== Sus scrofa ATP6V1D (V-type proton ATPase subunit D) ==

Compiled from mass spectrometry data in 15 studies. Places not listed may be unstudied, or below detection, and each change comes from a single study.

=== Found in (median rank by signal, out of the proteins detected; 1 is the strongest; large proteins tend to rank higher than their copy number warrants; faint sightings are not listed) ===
• kidney [no. 360 of 3300 (1 study)]
• pituitary gland [no. 800 of 6400 (1 study)]
• caudate nucleus [no. 930 of 5100 (1 study)]
• oocytes [no. 600 of 1700 (1 study)]
• cerebral cortex [no. 1200 of 4600 (1 study)]
• sperm [no. 960 of 1800 (1 study)]
• proximal colon [no. 1400 of 3500 (1 study)]
• pancreas [no. 2200 of 6500 (2 studies, 2100 to 2300)]
• IPEC-J2 cells (Sus scrofa with Salmonella enterica) [no. 1300 of 2100 (1 study)]
• pancreatic ductal organoids [no. 2600 of 8300 (1 study)]
• breast [no. 1400 of 2200 (1 study)]
• cecum [no. 2000 of 3500 (1 study)]
• left ventricle [no. 2400 of 5000 (1 study)]
• right atrium [no. 2700 of 5200 (1 study)]
• left atrium [no. 2700 of 5200 (1 study)]
• jejunum [no. 2400 of 3500 (1 study)]
• right ventricle [no. 2900 of 5000 (1 study)]
• longissimus dorsi muscle [no. 3300 of 5100 (1 study)]
• lung [no. 3100 of 4600 (1 study)]
• liver [no. 3600 of 5600 (1 study)]